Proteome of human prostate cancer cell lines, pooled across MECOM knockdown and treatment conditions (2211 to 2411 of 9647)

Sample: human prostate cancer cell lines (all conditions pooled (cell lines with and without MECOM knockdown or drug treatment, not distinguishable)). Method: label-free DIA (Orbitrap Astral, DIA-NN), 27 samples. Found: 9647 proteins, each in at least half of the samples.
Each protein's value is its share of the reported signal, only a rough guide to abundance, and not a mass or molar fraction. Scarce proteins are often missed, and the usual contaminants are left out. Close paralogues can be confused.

symbol	protein	share (ppm)	detected in
CD63	CD63 antigen	63	27/27
SCML2	Sex comb on midleg-like protein 2	63	27/27
UBE2A	Ubiquitin-conjugating enzyme E2 A	63	27/27
NAA25	N-alpha-acetyltransferase 25, NatB auxiliary subunit	63	27/27
ESYT2	Extended synaptotagmin-2	63	27/27
NT5DC2	5'-nucleotidase domain-containing protein 2	63	27/27
MICOS13	MICOS complex subunit MIC13	63	27/27
SAFB2	Scaffold attachment factor B2	63	27/27
GPX4	Phospholipid hydroperoxide glutathione peroxidase GPX4	63	27/27
DEF6	Differentially expressed in FDCP 6 homolog	63	27/27
ITGAV	Integrin alpha-V	63	27/27
RBM22	Pre-mRNA-splicing factor RBM22	63	27/27
TWF2	Twinfilin-2	63	27/27
ADD1	Alpha-adducin	63	27/27
ATG4B	Cysteine protease ATG4B	63	27/27
TRAFD1	TRAF-type zinc finger domain-containing protein 1	63	27/27
NSUN5	28S rRNA (cytosine-C(5))-methyltransferase	63	27/27
GLUL	Glutamine synthetase	63	27/27
ELMOD2	ELMO domain-containing protein 2	63	27/27
GNL2	Nucleolar GTP-binding protein 2	63	27/27
DCK	Deoxycytidine kinase	63	27/27
DYNC1I2	Cytoplasmic dynein 1 intermediate chain 2	63	27/27
CD47	Leukocyte surface antigen CD47	63	27/27
NFYB	Nuclear transcription factor Y subunit beta	63	27/27
SARS2	Serine--tRNA ligase, mitochondrial	63	27/27
SMARCC2	SWI/SNF complex subunit SMARCC2	63	27/27
CHMP1B	Charged multivesicular body protein 1b	63	27/27
PRKAA1	5'-AMP-activated protein kinase catalytic subunit alpha-1	63	27/27
HCCS	Holocytochrome c-type synthase	63	27/27
RRAGC	Ras-related GTP-binding protein C	63	27/27
PHAX	Phosphorylated adapter RNA export protein	63	27/27
ZNF638	Zinc finger protein 638	62	27/27
DCAF13	DDB1- and CUL4-associated factor 13	62	27/27
AKR1C3	Aldo-keto reductase family 1 member C3	62	27/27
AP3S1	AP-3 complex subunit sigma-1	62	27/27
IMP4	U3 small nucleolar ribonucleoprotein protein IMP4	62	27/27
TMEM263	Transmembrane protein 263	62	27/27
OXA1L	Mitochondrial inner membrane protein OXA1L	62	27/27
WDR82	WD repeat-containing protein 82	62	27/27
YARS2	Tyrosine--tRNA ligase, mitochondrial	62	27/27
RPL26L1	Ribosomal protein uL24-like	62	27/27
ATP6V1F	V-type proton ATPase subunit F	62	27/27
PLAA	Phospholipase A-2-activating protein	62	27/27
DLG1	Disks large homolog 1	62	27/27
NSA2	Ribosome biogenesis protein NSA2 homolog	62	27/27
MRPL27	Large ribosomal subunit protein bL27m	62	27/27
MEMO1	Protein MEMO1	62	27/27
NCAPD2	Condensin complex subunit 1	62	27/27
IPO8	Importin-8	62	27/27
MEPCE	7SK snRNA methylphosphate capping enzyme	62	27/27
KRR1	KRR1 small subunit processome component homolog	62	27/27
EIF2B2	Translation initiation factor eIF2B subunit beta	62	27/27
PTPN1	Tyrosine-protein phosphatase non-receptor type 1	62	27/27
THOC2	THO complex subunit 2	62	27/27
GATAD2B	Transcriptional repressor p66-beta	62	27/27
IMPDH1	Inosine-5'-monophosphate dehydrogenase 1	62	27/27
NARS2	Asparaginyl-tRNA synthetase	61	27/27
NOC3L	Nucleolar complex protein 3 homolog	61	27/27
APP	Amyloid-beta precursor protein	61	27/27
NUP155	Nuclear pore complex protein Nup155	61	27/27
PIGK	GPI-anchor transamidase	61	27/27
SLK	STE20-like serine/threonine-protein kinase	61	27/27
LARP4B	La-related protein 4B	61	27/27
MRPS31	Small ribosomal subunit protein mS31	61	27/27
SYMPK	Symplekin	61	27/27
HIRIP3	HIRA-interacting protein 3	61	27/27
MYO1B	Unconventional myosin-Ib	61	27/27
ANXA11	Annexin A11	61	23/27
USP54	Ubiquitin carboxyl-terminal hydrolase 54	61	27/27
GLB1	Beta-galactosidase	61	27/27
PLPBP	Pyridoxal phosphate homeostasis protein	61	19/27
YTHDF2	YTH domain-containing family protein 2	61	27/27
NR2C2	Nuclear receptor subfamily 2 group C member 2	61	27/27
POLD2	DNA polymerase delta subunit 2	61	27/27
CCS	Copper chaperone for superoxide dismutase	61	27/27
TNPO3	Transportin-3	61	27/27
MEA1	Male-enhanced antigen 1	61	27/27
TAMM41	Phosphatidate cytidylyltransferase, mitochondrial	61	27/27
CZIB	CXXC motif containing zinc binding protein	61	27/27
DHPS	Deoxyhypusine synthase	61	27/27
AIF1L	Allograft inflammatory factor 1-like	61	27/27
UBE2Z	Ubiquitin-conjugating enzyme E2 Z	61	27/27
SMARCE1	SWI/SNF-related matrix-associated actin-dependent regulator of chromatin subfamily E member 1	61	27/27
ASAH1	Acid ceramidase	61	27/27
UBAP2	Ubiquitin-associated protein 2	61	27/27
LAGE3	EKC/KEOPS complex subunit LAGE3	61	27/27
IAH1	Isoamyl acetate-hydrolyzing esterase 1 homolog	61	27/27
DSP	Desmoplakin	61	27/27
ZBTB10	Zinc finger and BTB domain-containing protein 10	61	27/27
CD276	CD276 antigen	61	27/27
GIT1	ARF GTPase-activating protein GIT1	61	27/27
STX12	Syntaxin-12	61	27/27
LCLAT1	Lysocardiolipin acyltransferase 1	61	27/27
BAZ1A	Bromodomain adjacent to zinc finger domain protein 1A	61	27/27
NOL10	Nucleolar protein 10	61	27/27
PRPF38B	Pre-mRNA-splicing factor 38B	61	27/27
PNRC1	Proline-rich nuclear receptor coactivator 1	60	17/27
YTHDC1	YTH domain-containing protein 1	60	27/27
TP53BP1	TP53-binding protein 1	60	27/27
RNF2	E3 ubiquitin-protein ligase RING2	60	27/27
TMEM30A	Cell cycle control protein 50A	60	27/27
NEMF	Ribosome quality control complex subunit NEMF	60	27/27
RBM34	RNA-binding protein 34	60	27/27
MAPKAPK2	MAP kinase-activated protein kinase 2	60	27/27
VPS4A	Vacuolar protein sorting-associated protein 4A	60	27/27
MAP7	Ensconsin	60	27/27
SERPINB1	Leukocyte elastase inhibitor	60	18/27
EMC1	ER membrane protein complex subunit 1	60	27/27
OGT	UDP-N-acetylglucosamine--peptide N-acetylglucosaminyltransferase 110 kDa subunit	60	27/27
AKT1S1	Proline-rich AKT1 substrate 1	60	27/27
CSTF1	Cleavage stimulation factor subunit 1	60	27/27
OSGEP	tRNA N6-adenosine threonylcarbamoyltransferase	60	27/27
NECAP1	Adaptin ear-binding coat-associated protein 1	60	27/27
CNOT2	CCR4-NOT transcription complex subunit 2	60	27/27
CNOT3	CCR4-NOT transcription complex subunit 3	60	27/27
THOC7	THO complex subunit 7	60	27/27
EFHD2	EF-hand domain-containing protein D2	60	27/27
ALG5	Dolichyl-phosphate beta-glucosyltransferase	60	27/27
MAOA	Amine oxidase [flavin-containing] A	60	24/27
TRAPPC1	Trafficking protein particle complex subunit 1	60	27/27
GATAD2A	Transcriptional repressor p66-alpha	60	27/27
PIN4	Peptidyl-prolyl cis-trans isomerase NIMA-interacting 4	60	27/27
DDX56	Probable ATP-dependent RNA helicase DDX56	60	27/27
PHF6	PHD finger protein 6	60	27/27
MRPS15	Small ribosomal subunit protein uS15m	60	27/27
FRG1	Protein FRG1	60	27/27
NDUFB6	NADH dehydrogenase [ubiquinone] 1 beta subcomplex subunit 6	60	27/27
RHEB	GTP-binding protein Rheb	59	27/27
MRPS18B	Small ribosomal subunit protein mS40	59	27/27
ILVBL	2-hydroxyacyl-CoA lyase 2	59	27/27
MINPP1	Multiple inositol polyphosphate phosphatase 1	59	27/27
PFAS	Phosphoribosylformylglycinamidine synthase	59	27/27
FXR2	RNA-binding protein FXR2	59	27/27
RBM28	RNA-binding protein 28	59	27/27
WDR11	WD repeat-containing protein 11	59	27/27
LAMTOR3	Ragulator complex protein LAMTOR3	59	27/27
CBX8	Chromobox protein homolog 8	59	27/27
TSPO	Translocator protein	59	27/27
PPP2R5C	Serine/threonine-protein phosphatase 2A 56 kDa regulatory subunit gamma isoform	59	27/27
HLA-B	HLA class I histocompatibility antigen, B alpha chain	59	27/27
SCRIB	Protein scribble homolog	59	27/27
NOP14	Nucleolar protein 14	59	27/27
ESRP1	Epithelial splicing regulatory protein 1	59	27/27
ENOPH1	Enolase-phosphatase E1	59	27/27
THOC1	THO complex subunit 1	59	27/27
ST3GAL1	CMP-N-acetylneuraminate-beta-galactosamide-alpha-2,3-sialyltransferase 1	59	27/27
SURF1	Surfeit locus protein 1	59	27/27
MCMBP	Mini-chromosome maintenance complex-binding protein	59	27/27
GALK2	N-acetylgalactosamine kinase	59	27/27
PRPSAP1	Phosphoribosyl pyrophosphate synthase-associated protein 1	59	27/27
GOLGB1	Golgin subfamily B member 1	59	27/27
UGGT1	UDP-glucose:glycoprotein glucosyltransferase 1	59	27/27
HSD17B8	(3R)-3-hydroxyacyl-CoA dehydrogenase	59	27/27
DYNLL2	Dynein light chain 2, cytoplasmic	59	27/27
BYSL	Bystin	59	27/27
AAK1	AP2-associated protein kinase 1	59	27/27
DCUN1D1	DCN1-like protein 1	59	27/27
PPP4R2	Serine/threonine-protein phosphatase 4 regulatory subunit 2	59	27/27
AP3B1	AP-3 complex subunit beta-1	59	27/27
RNF20	E3 ubiquitin-protein ligase BRE1A	58	27/27
RNASEH2C	Ribonuclease H2 subunit C	58	27/27
CTDSPL2	CTD small phosphatase-like protein 2	58	27/27
RABIF	Guanine nucleotide exchange factor MSS4	58	27/27
STAMBP	STAM-binding protein	58	27/27
IRGQ	Immunity-related GTPase family Q protein	58	27/27
CREB1	Cyclic AMP-responsive element-binding protein 1	58	27/27
TJP1	Tight junction protein 1	58	27/27
CCDC134	Coiled-coil domain-containing protein 134	58	27/27
ZC3H15	Zinc finger CCCH domain-containing protein 15	58	27/27
NOL6	Nucleolar protein 6	58	27/27
KYAT3	Kynurenine--oxoglutarate transaminase 3	58	27/27
BAG3	BAG family molecular chaperone regulator 3	58	27/27
PEG10	Retrotransposon-derived protein PEG10	58	27/27
WDR5	WD repeat-containing protein 5	58	27/27
MCU	Calcium uniporter protein, mitochondrial	58	27/27
COA3	Cytochrome c oxidase assembly factor 3 homolog, mitochondrial	58	27/27
NDUFC2	NADH dehydrogenase [ubiquinone] 1 subunit C2	58	27/27
KIFBP	KIF-binding protein	58	27/27
IFT27	Intraflagellar transport protein 27 homolog	58	27/27
NDUFA2	NADH dehydrogenase [ubiquinone] 1 alpha subcomplex subunit 2	58	27/27
GMPPA	Mannose-1-phosphate guanylyltransferase regulatory subunit alpha	58	27/27
MRFAP1	MORF4 family-associated protein 1	58	27/27
RHOT1	Mitochondrial Rho GTPase 1	58	27/27
NDUFS4	NADH dehydrogenase [ubiquinone] iron-sulfur protein 4, mitochondrial	58	27/27
PCYT1A	Choline-phosphate cytidylyltransferase A	58	27/27
GLG1	Golgi apparatus protein 1	57	27/27
RABL6	Rab-like protein 6	57	27/27
BCKDHA	2-oxoisovalerate dehydrogenase subunit alpha, mitochondrial	57	27/27
KIF2A	Kinesin-like protein KIF2A	57	27/27
TIMM17A	Mitochondrial import inner membrane translocase subunit Tim17-A	57	27/27
TBCD	Tubulin-specific chaperone D	57	27/27
DDB2	DNA damage-binding protein 2	57	27/27
POGZ	Pogo transposable element with ZNF domain	57	27/27
LSM2	U6 snRNA-associated Sm-like protein LSm2	57	27/27
COA7	Cytochrome c oxidase assembly factor 7	57	27/27
WRNIP1	ATPase WRNIP1	57	27/27
BLM	RecQ-like DNA helicase BLM	57	27/27
HPCAL1	Hippocalcin-like protein 1	57	27/27
RTCA	RNA 3'-terminal phosphate cyclase	57	27/27
GTF2F2	General transcription factor IIF subunit 2	57	27/27
LARP7	La-related protein 7	57	27/27